Tyrosine--tRNA ligase (yars1) in Xenopus tropicalis [A0A6I8PN41]

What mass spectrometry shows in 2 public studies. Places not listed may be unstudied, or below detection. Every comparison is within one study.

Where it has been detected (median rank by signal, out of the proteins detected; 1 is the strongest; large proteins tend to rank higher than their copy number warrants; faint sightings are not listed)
  embryo — #280 of 1900 (1 study)
  back skin — #1200 of 2100 (1 study)
  toe tip — #1500 of 2300 (1 study)